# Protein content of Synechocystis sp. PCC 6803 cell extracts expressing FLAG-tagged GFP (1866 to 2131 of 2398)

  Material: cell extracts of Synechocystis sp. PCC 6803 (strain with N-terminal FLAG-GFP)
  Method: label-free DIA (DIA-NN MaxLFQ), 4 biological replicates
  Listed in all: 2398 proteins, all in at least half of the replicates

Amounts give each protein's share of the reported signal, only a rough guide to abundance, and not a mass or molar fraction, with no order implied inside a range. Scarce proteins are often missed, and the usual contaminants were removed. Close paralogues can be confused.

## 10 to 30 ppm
  bioF – Putative 8-amino-7-oxononanoate synthase
  blaOXA-3 – Beta-lactamase
  cbiE – Precorrin-6y methylase
  cbiF – Precorrin methylase
  cobQ – Cobyric acid synthase
  ctpB – Carboxyl-terminal protease
  dfrA – Putative dihydroflavonol 4-reductase
  dnaA – Chromosomal replication initiator protein DnaA
  dnaX – DNA polymerase III subunit
  dus1 – Probable tRNA-dihydrouridine synthase 1
  dus2 – tRNA-dihydrouridine(20/20a) synthase
  ftsI – Penicillin-binding protein
  hflX – GTPase HflX
  isiB – Flavodoxin
  lipB – Octanoyltransferase
  menD – 2-succinyl-5-enolpyruvyl-6-hydroxy-3-cyclohexene-1-carboxylate synthase
  mutS2 – Endonuclease MutS2
  nadD – Probable nicotinate-nucleotide adenylyltransferase
  ndhD – NADH dehydrogenase subunit 4
  nhaS5 – Na(+)/H(+) antiporter NhaS5
  nth – Endonuclease III
  petD – Cytochrome b6-f complex subunit 4
  pta – Phosphate acetyltransferase
  pxcA – Proton extrusion protein PxcA
  rcp1 – Response regulator Rcp1
  rfbW – Mannosyl transferase
  rnpA – Ribonuclease P protein component
  rqcH – Rqc2 homolog RqcH
  ruvB – Holliday junction branch migration complex subunit RuvB
  sll0088 – Sll0088 protein
  sll0154 – Putative gluconeogenesis factor
  sll0254 – Sll0254 protein
  sll0283 – Sll0283 protein
  sll0428 – Sll0428 protein
  sll0449 – Sll0449 protein
  sll0482 – Sll0482 protein
  sll0484 – ABC transporter
  sll0740 – Sll0740 protein
  sll0766 – UPF0758 protein sll0766
  sll0804 – Sll0804 protein
  sll0829 – Uncharacterized methyltransferase sll0829
  sll0985 – Sll0985 protein
  sll1004 – Sll1004 protein
  sll1124 – histidine kinase
  sll1162 – Sll1162 protein
  sll1173 – Sll1173 protein
  sll1174 – Sll1174 protein
  sll1236 – Sll1236 protein
  sll1286 – Sll1286 protein
  sll1350 – Sll1350 protein
  sll1378 – Sll1378 protein
  sll1424 – Sll1424 protein
  sll1439 – Sll1439 protein
  sll1507 – Sll1507 protein
  sll1527 – Sll1527 protein
  sll1634 – Sll1634 protein
  sll1643 – 5-formyltetrahydrofolate cyclo-ligase
  sll1658 – Sll1658 protein
  sll1691 – Sll1691 protein
  sll1692 – Sll1692 protein
  sll1723 – Sll1723 protein
  sll1870 – ABC transporter
  sll1879 – Ycf55-like protein
  sll1880 – UPF0047 protein sll1880
  sll1886 – Sll1886 protein
  sll1915 – Sll1915 protein
  sll5036 – Sulfide-quinone reductase
  sll5097 – Sll5097 protein
  sll6017 – Sll6017 protein
  sll6055 – Sll6055 protein
  sll7030 – Sll7030 protein
  sll7077 – Sll7077 protein
  sll7078 – WYL domain-containing protein
  slr0222 – histidine kinase
  slr0233 – Thioredoxin-like protein slr0233
  slr0243 – Slr0243 protein
  slr0254 – Slr0254 protein
  slr0312 – NarL subfamily
  slr0341 – Slr0341 protein
  slr0345 – Slr0345 protein
  slr0373 – Slr0373 protein
  slr0397 – Slr0397 protein
  slr0601 – Slr0601 protein
  slr0617 – Slr0617 protein
  slr0751 – TPR repeat-containing protein slr0751
  slr0770 – Slr0770 protein
  slr0818 – Slr0818 protein
  slr0887 – Slr0887 protein
  slr0915 – Endonuclease
  slr0950 – Slr0950 protein
  slr1065 – Slr1065 protein
  slr1206 – Slr1206 protein
  slr1253 – Slr1253 protein
  slr1303 – Slr1303 protein
  slr1305 – histidine kinase
  slr1324 – histidine kinase
  slr1343 – Slr1343 protein
  slr1515 – Slr1515 protein
  slr1599 – Slr1599 protein
  slr1815 – Slr1815 protein
  slr1866 – Slr1866 protein
  slr1888 – Slr1888 protein
  slr1895 – Slr1895 protein
  slr1998 – Slr1998 protein
  slr2013 – Slr2013 protein
  slr2016 – Slr2016 protein
  slr2060 – Slr2060 protein
  slr5110 – HTH cro/C1-type domain-containing protein
  slr7068 – Slr7068 protein
  slr7080 – CRISPR-associated protein Csx3
  slr7099 – Uncharacterized protein
  slr8022 – Slr8022 protein
  smf – Protein Smf
  spoT – Probable guanosine-3',5'-bis(diphosphate) 3'-pyrophosphohydrolase
  sppA – Protease 4
  ssl0352 – Ssl0352 protein
  ssl2667 – NifU protein
  ssl2733 – Ssl2733 protein
  ssl6035 – Ssl6035 protein
  ssl7004 – Ssl7004 protein
  ssr2061 – Probable glutaredoxin ssr2061
  ssr3000 – Ssr3000 protein
  trmB – tRNA (guanine-N(7)-)-methyltransferase
  trmJ – tRNA (cytidine/uridine-2'-O-)-methyltransferase TrmJ
  tsaE – tRNA threonylcarbamoyladenosine biosynthesis protein TsaE
  vapC – Ribonuclease VapC
  ycf35 – Ycf35

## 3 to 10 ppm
  birA – Biotin [acetyl-CoA-carboxylase] ligase
  cbaB – 3-chlorobenzoate-3,4-dioxygenase
  cbiC – Cobalt-precorrin-8 methylmutase
  ccmN – Carboxysome assembly protein CcmN
  cikA – Circadian input-output histidine kinase CikA
  cobU – Adenosylcobinamide kinase
  dnaG – DNA primase
  folP – Dihydropteroate synthase
  gtr – Glucose transport protein
  lgt – Phosphatidylglycerol--prolipoprotein diacylglyceryl transferase
  mtfB – Mannosyltransferase B
  natA – Conserved component of ABC transporter for natural amino acids
  nhaS2 – Na(+)/H(+) antiporter NhaS2
  pstB1 – Phosphate import ATP-binding protein PstB 1
  pstB2 – Phosphate import ATP-binding protein PstB 2
  queD – 6-carboxy-5,6,7,8-tetrahydropterin synthase
  recQ – ATP-dependent DNA helicase RecQ
  rnc1 – Ribonuclease 3 1
  ruvA – Holliday junction branch migration complex subunit RuvA
  sbcC – Nuclease SbcCD subunit C
  sbcD – Nuclease SbcCD subunit D
  sbpA – Sulfate-binding protein
  sll0055 – Processing protease
  sll0094 – histidine kinase
  sll0146 – High-affinity branched-chain amino acid transport protein BraE
  sll0243 – Sll0243 protein
  sll0267 – Sll0267 protein
  sll0269 – Sll0269 protein
  sll0369 – Sll0369 protein
  sll0405 – Sll0405 protein
  sll0406 – Sll0406 protein
  sll0436 – Sll0436 protein
  sll0485 – NarL subfamily
  sll0525 – Sll0525 protein
  sll0547 – Sll0547 protein
  sll0586 – Sll0586 protein
  sll0710 – Sll0710 protein
  sll0742 – Sll0742 protein
  sll0808 – Transposase
  sll0832 – Sll0832 protein
  sll0867 – Sll0867 protein
  sll0872 – Sll0872 protein
  sll0992 – S-formylglutathione hydrolase
  sll1005 – Regulatory protein for beta-lactamase
  sll1011 – Sll1011 protein
  sll1060 – UPF0182 protein sll1060
  sll1087 – Sodium-coupled permease
  sll1228 – histidine kinase
  sll1267 – Sll1267 protein
  sll1268 – Sll1268 protein
  sll1274 – Sll1274 protein
  sll1355 – Sll1355 protein
  sll1377 – Beta-monoglucosyldiacylglycerol synthase
  sll1381 – Sll1381 protein
  sll1477 – Sll1477 protein
  sll1592 – NarL subfamily
  sll1601 – Sll1601 protein
  sll1714 – Sll1714 protein
  sll1882 – Sll1882 protein
  sll1939 – Sll1939 protein
  sll1946 – Sll1946 protein
  sll1951 – S-layer protein
  sll2003 – Sll2003 protein
  sll7034 – Sll7034 protein
  sll7067 – GGDEF domain-containing protein
  sll8027 – Sll8027 protein
  slr0014 – Uncharacterized protein slr0014
  slr0069 – Slr0069 protein
  slr0152 – non-specific serine/threonine protein kinase
  slr0199 – Putative glutamine amidotransferase slr0199
  slr0210 – histidine kinase
  slr0287 – Slr0287 protein
  slr0320 – Slr0320 protein
  slr0356 – Slr0356 protein
  slr0388 – Slr0388 protein
  slr0392 – Slr0392 protein
  slr0420 – Slr0420 protein
  slr0582 – Slr0582 protein
  slr0590 – Slr0590 protein
  slr0643 – Slr0643 protein
  slr0709 – RutC family protein slr0709
  slr0730 – Slr0730 protein
  slr0787 – Bifunctional NMN adenylyltransferase/Nudix hydrolase
  slr0822 – Cation-transporting ATPase E1-E2 ATPase
  slr0845 – Slr0845 protein
  slr0914 – Slr0914 protein
  slr0959 – Slr0959 protein
  slr1028 – Slr1028 protein
  slr1037 – CheY subfamily
  slr1052 – Slr1052 protein
  slr1053 – Slr1053 protein
  slr1056 – Slr1056 protein
  slr1071 – Slr1071 protein
  slr1077 – Slr1077 protein
  slr1084 – Slr1084 protein
  slr1095 – Slr1095 protein
  slr1152 – Uncharacterized protein slr1152
  slr1257 – Slr1257 protein
  slr1298 – Uncharacterized protein slr1298
  slr1306 – Slr1306 protein
  slr1394 – Slr1394 protein
  slr1397 – Slr1397 protein
  slr1508 – Slr1508 protein
  slr1529 – Nitrogen assimilation regulatory protein
  slr1584 – OmpR subfamily
  slr1664 – Slr1664 protein
  slr1799 – Slr1799 protein
  slr1805 – histidine kinase
  slr1807 – Slr1807 protein
  slr1812 – Slr1812 protein
  slr1820 – Slr1820 protein
  slr1837 – OmpR subfamily
  slr1871 – Transcriptional regulator
  slr1943 – Uncharacterized glycosyltransferase slr1943
  slr2031 – Sigma factor SibG regulation protein RsbU
  slr2052 – Slr2052 protein
  slr2119 – Slr2119 protein
  slr2128 – Slr2128 protein
  slr5005 – Slr5005 protein
  slr5022 – Slr5022 protein
  slr5051 – Phosphomannomutase
  slr6044 – Slr6044 protein
  slr6047 – Slr6047 protein
  slr7010 – CRISPR-associated helicase Cas3
  slr7041 – Slr7041 protein
  slr8026 – MarR family transcriptional regulatory protein
  sphX – Protein SphX
  ssl1533 – Ssl1533 protein
  ssl5065 – Uncharacterized protein
  ssl7038 – Ssl7038 protein
  ssr1258 – UPF0150 protein ssr1258
  ssr2551 – Ssr2551 protein
  ssr3402 – Uncharacterized protein ssr3402
  thiL – Thiamine-monophosphate kinase
  truB – tRNA pseudouridine synthase B
  uppP – Undecaprenyl-diphosphatase
  ureE – Urease accessory protein UreE
  yefA – GDP-mannose 4,6-dehydratase
  yoeB – Toxin YoeB